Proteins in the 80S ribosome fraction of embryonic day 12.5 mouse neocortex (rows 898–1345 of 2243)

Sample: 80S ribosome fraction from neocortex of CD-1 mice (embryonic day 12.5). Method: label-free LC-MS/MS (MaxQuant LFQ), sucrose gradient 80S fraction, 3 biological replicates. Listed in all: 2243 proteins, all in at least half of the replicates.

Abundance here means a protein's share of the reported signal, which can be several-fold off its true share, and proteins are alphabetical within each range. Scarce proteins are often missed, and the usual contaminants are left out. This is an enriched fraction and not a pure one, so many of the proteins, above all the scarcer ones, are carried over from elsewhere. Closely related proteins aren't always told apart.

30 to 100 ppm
Gene name	Description
2410002F23Rik	RIKEN cDNA 2410002F23 gene
Abcd2	ATP-binding cassette sub-family D member 2
Abcg2	Broad substrate specificity ATP-binding cassette transporter ABCG2
Acad9	Complex I assembly factor ACAD9, mitochondrial
Acat2	Acetyl-CoA acetyltransferase, cytosolic
Actr2	Actin-related protein 2
Agap1	Arf-GAP with GTPase, ANK repeat and PH domain-containing protein 1
Aifm1	Apoptosis-inducing factor 1, mitochondrial
Aldh16a1	Aldehyde dehydrogenase family 16 member A1
Alg2	Alpha-1,3/1,6-mannosyltransferase ALG2
Alyref/Alyref2	THO complex subunit 4
Ankrd17	Ankyrin repeat domain-containing protein 17
Ano6	Anoctamin-6
Anxa6	Annexin A6
Ap1b1	AP-1 complex subunit beta-1
Ap2a2	AP-2 complex subunit alpha-2
Ap2m1	AP-2 complex subunit mu
Ap3d1	AP-3 complex subunit delta-1
Apeh	Acylamino-acid-releasing enzyme
Aqr	RNA helicase aquarius
Arhgef2	Rho guanine nucleotide exchange factor 2
Arpc1a	Actin-related protein 2/3 complex subunit 1A
Arpc4	Actin-related protein 2/3 complex subunit 4
Arxes2/Arxes1	Adipocyte-related X-chromosome expressed sequence 2
Aspm	Abnormal spindle-like microcephaly-associated protein homolog
Atad3a	ATPase family AAA domain-containing protein 3A
Atp2c1	Calcium-transporting ATPase type 2C member 1
Atp5mf	ATP synthase F(0) complex subunit f, mitochondrial
Atp5mg	ATP synthase F(0) complex subunit g, mitochondrial
Atp6v0a2	V-type proton ATPase 116 kDa subunit a 2
Atp6v1c1	V-type proton ATPase subunit C 1
Atp6v1e1	V-type proton ATPase subunit E 1
Atp6v1f	V-type proton ATPase subunit F
Atxn10	Ataxin-10
Banf1	Barrier-to-autointegration factor
Bcap31	B-cell receptor-associated protein 31
Bcas2	Pre-mRNA-splicing factor SPF27
Btbd17	BTB/POZ domain-containing protein 17
Bzw1	eIF5-mimic protein 2
Bzw2	eIF5-mimic protein 1
Cadm1	Cell adhesion molecule 1
Camk2g	Calcium/calmodulin-dependent protein kinase type II subunit gamma
Cask	Peripheral plasma membrane protein CASK
Cdc26	Anaphase-promoting complex subunit CDC26
Cdc42bpb	Serine/threonine-protein kinase MRCK beta
Cdk5rap3	CDK5 regulatory subunit-associated protein 3
Celsr1	Cadherin EGF LAG seven-pass G-type receptor 1
Cemip2	Cell surface hyaluronidase
Cep131	Centrosomal protein of 131 kDa
Chchd1	Small ribosomal subunit protein mS37
Chlsn	Cholesin
Cisd1	CDGSH iron-sulfur domain-containing protein 1
Cisd2	CDGSH iron-sulfur domain-containing protein 2
Clta	Clathrin light chain A
Cnot7	CCR4-NOT transcription complex subunit 7
Cnot9	CCR4-NOT transcription complex subunit 9
Cntn2	Contactin-2
Commd7	COMM domain-containing protein 7
Cops3	COP9 signalosome complex subunit 3
Cops5	COP9 signalosome complex subunit 5
Cops6	COP9 signalosome complex subunit 6
Copz1	Coatomer subunit zeta-1
Coro1b	Coronin-1B
Cox7a2l	Cytochrome c oxidase subunit 7A2-like, mitochondrial
Cpd	Carboxypeptidase D
Cs	Citrate synthase, mitochondrial
Csde1	Cold shock domain-containing protein E1
Csnk1a1	Casein kinase I isoform alpha
Cstf3	Cleavage stimulation factor subunit 3
Ctnnd1	Catenin delta-1
Cul3	Cullin-3
Cul4b	Cullin-4B
Cyb5a	Cytochrome b5
Cyb5b	Cytochrome b5 type B
Cybc1	Cytochrome b-245 chaperone 1
Dcaf1	DDB1- and CUL4-associated factor 1
Dctn5	Dynactin subunit 5
Dctn6	Dynactin subunit 6
Ddx18	ATP-dependent RNA helicase DDX18
Ddx31	ATP-dependent DNA helicase DDX31
Ddx3x	ATP-dependent RNA helicase DDX3X
Ddx50	ATP-dependent RNA helicase DDX50
Ddx54	ATP-dependent RNA helicase DDX54
Ddx56	Probable ATP-dependent RNA helicase DDX56
Dhcr7	7-dehydrocholesterol reductase
Dhrs7b	Dehydrogenase/reductase SDR family member 7B
Dhx15	ATP-dependent RNA helicase DHX15
Dhx36	ATP-dependent DNA/RNA helicase DHX36
Dld	Dihydrolipoyl dehydrogenase, mitochondrial
Dnajc11	DnaJ homolog subfamily C member 11
Dock1	Dedicator of cytokinesis protein 1
Dock11	Dedicator of cytokinesis protein 11
Drosha	Ribonuclease 3
Ebna1bp2	Probable rRNA-processing protein EBP2
Ecpas	Proteasome adapter and scaffold protein ECM29
Edc3	Enhancer of mRNA-decapping protein 3
Efnb2	Ephrin-B2
Eif2b4	Translation initiation factor eIF2B subunit delta
Elavl1	ELAV-like protein 1
Elavl2	ELAV-like protein
Elavl3	ELAV-like protein 3
Elob	Elongin-B
Emc3	ER membrane protein complex subunit 3
Emc4	ER membrane protein complex subunit 4
Ep400	E1A-binding protein p400
Epb41	Protein 4.1
Epb41l5	Band 4.1-like protein 5
Etf1	Eukaryotic peptide chain release factor subunit 1
Exoc8	Exocyst complex component 8
Exosc10	Exosome complex component 10
Exosc2	Exosome complex component RRP4
Exosc5	Exosome complex component RRP46
Exosc7	Exosome complex exonuclease RRP42
Fads1	Acyl-CoA (8-3)-desaturase
Far1	Fatty acyl-CoA reductase 1
Fbxw8	F-box/WD repeat-containing protein 8
Fkbp8	Peptidyl-prolyl cis-trans isomerase FKBP8
Flot1	Flotillin-1
Fmnl2	Formin-like protein 2
Fmr1	Fragile X messenger ribonucleoprotein 1
Focad	Focadhesin
Ftsj3	pre-rRNA 2'-O-ribose RNA methyltransferase FTSJ3
G3bp2	Ras GTPase-activating protein-binding protein 2
Ganab	Neutral alpha-glucosidase AB
Gar1	H/ACA ribonucleoprotein complex subunit 1
Gatad2b	Transcriptional repressor p66-beta
Gbf1	Golgi-specific brefeldin A-resistance guanine nucleotide exchange factor 1
Gemin6	Gem-associated protein 6
Get3	ATPase GET3
Get4	Golgi to ER traffic protein 4 homolog
Gnao1	Guanine nucleotide-binding protein G(o) subunit alpha
Gnl2	Nucleolar GTP-binding protein 2
Golga3	Golgin A3
Golim4	Golgi integral membrane protein 4
Gpc6	Glypican-6
Gpd2	Glycerol-3-phosphate dehydrogenase, mitochondrial
Gpi	Glucose-6-phosphate isomerase
Gpm6a	Neuronal membrane glycoprotein M6-a
Gpm6b	Neuronal membrane glycoprotein M6-b
Gprasp1	G-protein coupled receptor-associated sorting protein 1
Gps1	COP9 signalosome complex subunit 1
Grwd1	Glutamate-rich WD repeat-containing protein 1
Gtf3c3	General transcription factor IIIC, polypeptide 3
Gtf3c4	General transcription factor 3C polypeptide 4
H1-4	Histone H1.4
H1-5	Histone H1.5
Hacd3	Very-long-chain (3R)-3-hydroxyacyl-CoA dehydratase 3
Hdac1	Histone deacetylase 1
Hectd1	E3 ubiquitin-protein ligase HECTD1
Hectd3	E3 ubiquitin-protein ligase HECTD3
Hmgcr	3-hydroxy-3-methylglutaryl-coenzyme A reductase
Hnrnph1	Heterogeneous nuclear ribonucleoprotein H
Hras	GTPase HRas
Hs2st1	Heparan sulfate 2-O-sulfotransferase 1
Hspa4	Heat shock 70 kDa protein 4
Hspe1	10 kDa heat shock protein, mitochondrial
Igf1r	Insulin-like growth factor 1 receptor
Impdh1	Inosine-5'-monophosphate dehydrogenase 1
Ints10	Integrator complex subunit 10
Ints2	Integrator complex subunit 2
Ints3	Integrator complex subunit 3
Ints4	Integrator complex subunit 4
Ints5	Integrator complex subunit 5
Ints6	Integrator complex subunit 6
Ints8	Integrator complex subunit 8
Ints9	Integrator complex subunit 9
Ipo9	Importin-9
Jup	Junction plakoglobin
Kif21a	Kinesin-like protein KIF21A
Kif21b	Kinesin-like protein KIF21B
Kif2a	Kinesin-like protein KIF2A
Klc1	Kinesin light chain 1
Kntc1	Kinetochore-associated protein 1
Kpna2	Importin subunit alpha-1
Kpna3	Importin subunit alpha-4
Kpna4	Importin subunit alpha-3
Lamb1	Laminin subunit beta-1
Larp7	La-related protein 7
Las1l	Ribosomal biogenesis protein LAS1L
Ldhb	L-lactate dehydrogenase B chain
Ldlr	Low-density lipoprotein receptor
Llph	Protein LLP homolog
Lman1	Protein ERGIC-53
Lpcat1	Lysophosphatidylcholine acyltransferase 1
Lrch2	Leucine-rich repeat and calponin homology domain-containing protein 2
Lrrc8a	Volume-regulated anion channel subunit LRRC8A
Lsm14b	Protein LSM14 homolog B
Lsm2	U6 snRNA-associated Sm-like protein LSm2
Lsm8	U6 snRNA-associated Sm-like protein LSm8
Ltv1	Protein LTV1 homolog
Maea	E3 ubiquitin-protein transferase MAEA
Maged1	Melanoma-associated antigen D1
Magt1	Dolichyl-diphosphooligosaccharide--protein glycosyltransferase subunit MAGT1
Maoa	Amine oxidase [flavin-containing] A
Map1a	Microtubule-associated protein 1A
Map1lc3a	Microtubule-associated protein 1 light chain 3 alpha
Map4k4	non-specific serine/threonine protein kinase
Marcksl1	MARCKS-related protein
Mbd3	Methyl-CpG-binding domain protein 3
Mcam	Cell surface glycoprotein MUC18
Mdk	Midkine
Mdn1	Midasin
Med1	Mediator of RNA polymerase II transcription subunit 1
Med12	Mediator of RNA polymerase II transcription subunit 12
Med13	Mediator of RNA polymerase II transcription subunit 13
Med16	Mediator of RNA polymerase II transcription subunit 16
Med17	Mediator of RNA polymerase II transcription subunit 17
Med23	Mediator of RNA polymerase II transcription subunit 23
Med4	Mediator of RNA polymerase II transcription subunit 4
Med8	Mediator of RNA polymerase II transcription subunit 8
Mff	Mitochondrial fission factor
Mkln1	Muskelin
Mob4	MOB-like protein phocein
Mov10	Putative helicase MOV-10
Mrpl18	Large ribosomal subunit protein uL18m
Mrpl32	Large ribosomal subunit protein bL32m
Mrpl48	Large ribosomal subunit protein mL48
Mrpl51	Large ribosomal subunit protein mL51
Mrpl54	Large ribosomal subunit protein mL54
Mrpl55	Large ribosomal subunit protein mL55
Mrpl57	Large ribosomal subunit protein mL63
Mrps17	Small ribosomal subunit protein uS17m
Msi2	RNA-binding protein Musashi homolog 2
Msmo1	Methylsterol monooxygenase 1
Mtarc2	Mitochondrial amidoxime reducing component 2
Mthfd1	C-1-tetrahydrofolate synthase, cytoplasmic
Mzt2	Mitotic-spindle organizing protein 2
Nacad	NAC-alpha domain-containing protein 1
Napa	Alpha-soluble NSF attachment protein
Ncbp2	Nuclear cap-binding protein subunit 2
Nckap1	Nck-associated protein 1
Ncln	BOS complex subunit NCLN
Ncstn	Nicastrin
Ndufa11	NADH dehydrogenase [ubiquinone] 1 alpha subcomplex subunit 11
Ndufa7	NADH dehydrogenase [ubiquinone] 1 alpha subcomplex subunit 7
Ndufb11	NADH dehydrogenase [ubiquinone] 1 beta subcomplex subunit 11, mitochondrial
Ndufb8	NADH dehydrogenase [ubiquinone] 1 beta subcomplex subunit 8, mitochondrial
Ndufv3	NADH:ubiquinone oxidoreductase core subunit V3
Nedd4	E3 ubiquitin-protein ligase NEDD4
Nedd4l	E3 ubiquitin-protein ligase NEDD4-like
Nefm	Neurofilament medium polypeptide
Nf1	Neurofibromin
Nfasc	Neurofascin
Nipsnap1	Protein NipSnap homolog 1
Nmd3	60S ribosomal export protein NMD3
Nme1	Nucleoside diphosphate kinase A
Nmt1	Glycylpeptide N-tetradecanoyltransferase 1
Nob1	RNA-binding protein NOB1
Nol9	Polynucleotide 5'-hydroxyl-kinase NOL9
Nop16	Nucleolar protein 16
Nop2	28S rRNA (cytosine-C(5))-methyltransferase
Nop58	Nucleolar protein 58
Nop9	Nucleolar protein 9
Nrcam	Neuronal cell adhesion molecule
Nrp1	Neuropilin-1
Nsf	Vesicle-fusing ATPase
Nsun2	RNA cytosine C(5)-methyltransferase NSUN2
Nt5dc2	5'-nucleotidase domain containing 2
Ogdhl	2-oxoglutarate dehydrogenase-like, mitochondrial
Ogt	UDP-N-acetylglucosamine--peptide N-acetylglucosaminyltransferase 110 kDa subunit
Osbpl9	Oxysterol-binding protein
P4ha1	Prolyl 4-hydroxylase subunit alpha-1
Pacs1	Phosphofurin acidic cluster sorting protein 1
Palm	Paralemmin-1
Panx1	Pannexin-1
Pcbp1	Poly(rC)-binding protein 1
Pcbp2	Poly(rC) binding protein 2
Pdhx	Pyruvate dehydrogenase protein X component, mitochondrial
Pdk3	[Pyruvate dehydrogenase (acetyl-transferring)] kinase isozyme 3, mitochondrial
Pds5a	Sister chromatid cohesion protein PDS5 homolog A
Pds5b	Sister chromatid cohesion protein PDS5 homolog B
Pelo	Protein pelota homolog
Pfdn6	Prefoldin subunit 6
Pfkl	ATP-dependent 6-phosphofructokinase, liver type
Pgam5	Serine/threonine-protein phosphatase PGAM5, mitochondrial
Phgdh	D-3-phosphoglycerate dehydrogenase
Pi4ka	Phosphatidylinositol 4-kinase alpha
Pigt	GPI-anchor transamidase component PIGT
Pih1d1	PIH1 domain-containing protein 1
Pip4p2	Type 2 phosphatidylinositol 4,5-bisphosphate 4-phosphatase
Pitrm1	Presequence protease, mitochondrial
Plrg1	Pleiotropic regulator 1
Plxna1	Plexin-A1
Plxnb1	Plexin-B1
Pnn	Pinin
Pno1	RNA-binding protein PNO1
Polr2c	DNA-directed RNA polymerase II subunit RPB3
Polr2d	DNA-directed RNA polymerase II subunit RPB4
Polr2e	DNA-directed RNA polymerases I, II, and III subunit RPABC1
Polr2h	DNA-directed RNA polymerases I, II, and III subunit RPABC3
Polr3a	DNA-directed RNA polymerase
Pop1	Processing of precursor 1, ribonuclease P/MRP family, (S. cerevisiae)
Ppia	Peptidyl-prolyl cis-trans isomerase A
Ppp1r12a	Protein phosphatase 1 regulatory subunit 12A
Ppp2r1b	Serine/threonine-protein phosphatase 2A 65 kDa regulatory subunit A beta isoform
Ppp2r2a	Serine/threonine-protein phosphatase 2A 55 kDa regulatory subunit B alpha isoform
Ppp2r5e	Serine/threonine-protein phosphatase 2A 56 kDa regulatory subunit epsilon isoform
Ppp4c	Serine/threonine-protein phosphatase 4 catalytic subunit
Ppp6r3	Serine/threonine-protein phosphatase 6 regulatory subunit 3
Preb	Guanine nucleotide-exchange factor SEC12
Prkar2a	cAMP-dependent protein kinase type II-alpha regulatory subunit
Prkar2b	cAMP-dependent protein kinase type II-beta regulatory subunit
Prom1	Prominin-1
Prpf3	U4/U6 small nuclear ribonucleoprotein Prp3
Prpf4	U4/U6 small nuclear ribonucleoprotein Prp4
Prps1l1	ribose-phosphate diphosphokinase
Psme1	Proteasome activator complex subunit 1
Psmg1	Proteasome assembly chaperone 1
Ptgfrn	Prostaglandin F2 receptor negative regulator
Ptpn1	Tyrosine-protein phosphatase non-receptor type 1
Ptpra	Receptor-type tyrosine-protein phosphatase alpha
Pura	Transcriptional activator protein Pur-alpha
Pwp1	Periodic tryptophan protein 1 homolog
Rab1b	Ras-related protein Rab-1B
Rab35	Ras-related protein Rab-35
Rab5a	Ras-related protein Rab-5A
Rab8a	Ras-related protein Rab-8A
Rac1	Ras-related C3 botulinum toxin substrate 1
Ralgapa1	Ral GTPase-activating protein subunit alpha-1
Ran	GTP-binding nuclear protein Ran
Ranbp10	Ran-binding protein 10
Rangap1	Ran GTPase-activating protein 1
Rap1a	Ras-related protein Rap-1A
Rbbp7	Histone-binding protein RBBP7
Rbm8a	RNA-binding protein 8A
Riok2	Serine/threonine-protein kinase RIO2
Rmdn3	Regulator of microtubule dynamics protein 3
Rnps1	RNA-binding protein with serine-rich domain 1
RO60	RNA-binding protein Ro60
Rrbp1	Ribosome-binding protein 1
Rrp9	U3 small nucleolar RNA-interacting protein 2
Rsbn1	Lysine-specific demethylase 9
Samhd1	Deoxynucleoside triphosphate triphosphohydrolase SAMHD1
Scarb2	Lysosome membrane protein 2
Scfd2	Sec1 family domain-containing protein 2
Scrib	Protein scribble homolog
Sdhb	Succinate dehydrogenase [ubiquinone] iron-sulfur subunit, mitochondrial
Sec16a	Protein transport protein Sec16A
Sec61b	Protein transport protein Sec61 subunit beta
Sec62	Translocation protein SEC62
Sel1l	Protein sel-1 homolog 1
Septin11	Septin-11
Septin2	Septin-2
Septin9	Septin-9
Set	Protein SET
Sf3a1	Splicing factor 3A subunit 1
Sf3b4	Splicing factor 3B subunit 4
Sf3b6	Splicing factor 3B subunit 6
Sgpl1	Sphingosine-1-phosphate lyase 1
Slc1a5	Neutral amino acid transporter B(0)
Slc25a1	Tricarboxylate transport protein, mitochondrial
Slc25a13	Electrogenic aspartate/glutamate antiporter SLC25A13, mitochondrial
Slc2a1	Solute carrier family 2, facilitated glucose transporter member 1
Slc35b2	Adenosine 3'-phospho 5'-phosphosulfate transporter 1
Slc39a10	Zinc transporter ZIP10
Slc4a7	Sodium bicarbonate cotransporter 3
Slc7a1	High affinity cationic amino acid transporter 1
Slmap	Sarcolemmal membrane-associated protein
Smarcd1	SWI/SNF-related matrix-associated actin-dependent regulator of chromatin subfamily D member 1
Smarcd3	SWI/SNF-related matrix-associated actin-dependent regulator of chromatin subfamily D member 3
Smg1	Serine/threonine-protein kinase SMG1
Snrnp70	U1 small nuclear ribonucleoprotein 70 kDa
Snrpb2	U2 small nuclear ribonucleoprotein B''
Snrpe	Small nuclear ribonucleoprotein E
Snrpf	Small nuclear ribonucleoprotein F
Snrpg	Small nuclear ribonucleoprotein G
Snu13	NHP2-like protein 1
Soat1	Sterol O-acyltransferase 1
Sptbn2	Spectrin beta chain
Sqle	Squalene monooxygenase
Sqstm1	Sequestosome-1
Srp14	Signal recognition particle 14 kDa protein
Srp9	Signal recognition particle 9 kDa protein
Srpk2	SRSF protein kinase 2
Srsf4	Serine/arginine-rich splicing factor 4
Srsf7	Serine/arginine-rich splicing factor 7
Ssbp1	Single-stranded DNA-binding protein, mitochondrial
St13	Hsc70-interacting protein
Stag2	Cohesin subunit SA-2
Stau2	Double-stranded RNA-binding protein Staufen homolog 2
Strn	Striatin
Strn3	Striatin-3
Strn4	Striatin-4
Stub1	E3 ubiquitin-protein ligase CHIP
Supt16h	FACT complex subunit SPT16
Syvn1	E3 ubiquitin-protein ligase synoviolin
Taf2	Transcription initiation factor TFIID subunit 2
Tardbp	TAR DNA-binding protein 43
Tcf25	Ribosome quality control complex subunit TCF25
Tcof1	Treacle protein
Tdrd3	Tudor domain-containing protein 3
Tdrkh	Tudor and KH domain-containing protein
Tex10	Testis-expressed protein 10
Tfb1m	Dimethyladenosine transferase 1, mitochondrial
Thoc1	THO complex subunit 1
Thoc5	THO complex subunit 5 homolog
Thoc6	THO complex subunit 6 homolog
Thsd7a	Thrombospondin type-1 domain-containing protein 7A
Timm13	Mitochondrial import inner membrane translocase subunit Tim13
Timm50	Mitochondrial import inner membrane translocase subunit TIM50
Tm9sf3	Transmembrane 9 superfamily member 3
Tmco1	Calcium load-activated calcium channel
Tmed2	Transmembrane emp24 domain-containing protein 2
Tmed3	Transmembrane emp24 domain-containing protein 3
Tmed4	Transmembrane emp24 domain-containing protein 4
Tmem33	Transmembrane protein 33
Tmx3	Protein disulfide-isomerase TMX3
Tomm22	Mitochondrial import receptor subunit TOM22 homolog
Tomm40	Mitochondrial import receptor subunit TOM40 homolog
Top3b	DNA topoisomerase 3-beta-1
Tpi1	Triosephosphate isomerase
Tra2a	Transformer-2 protein homolog alpha
Trappc3	Trafficking protein particle complex subunit 3
Trp53i11	Tumor protein p53-inducible protein 11
Trpm7	Transient receptor potential cation channel subfamily M member 7
Tsc2	Tuberin
Tubb3	Tubulin beta-3 chain
Tubgcp6	Gamma-tubulin complex component 6
Uba1	Ubiquitin-like modifier-activating enzyme 1
Ubac2	Ubiquitin-associated domain-containing protein 2
Ube3c	Ubiquitin-protein ligase E3C
Ubl4a	Ubiquitin-like protein 4A
Ubtf	Nucleolar transcription factor 1
Ugp2	UTP--glucose-1-phosphate uridylyltransferase
Usp39	Ubiquitin carboxyl-terminal hydrolase 39
Usp48	Ubiquitin carboxyl-terminal hydrolase 48
Vac14	Protein VAC14 homolog
Vamp2	Vesicle-associated membrane protein 2
Vamp7	Vesicle-associated membrane protein 7
Vezt	Vezatin
Vps35l	VPS35 endosomal protein-sorting factor-like
Vti1b	Vesicle transport through interaction with t-SNAREs homolog 1B
Wdfy3	WD repeat and FYVE domain-containing protein 3
Wdr11	WD repeat-containing protein 11
Wdr37	WD repeat-containing protein 37
Wls	Protein wntless homolog
Xpo7	Exportin-7
Xrcc6	X-ray repair cross-complementing protein 6
Xrn2	5'-3' exoribonuclease 2
Yars	Tyrosine--tRNA ligase
Yme1l1	ATP-dependent zinc metalloprotease YME1L1
Ywhah	14-3-3 protein eta
Ywhaq	14-3-3 protein theta
Zik1	Zinc finger protein interacting with ribonucleoprotein K
Zmpste24	CAAX prenyl protease 1 homolog
Znrd2	Protein ZNRD2
Zw10	Centromere/kinetochore protein zw10 homolog
Zzef1	Zinc finger ZZ-type and EF-hand domain-containing protein 1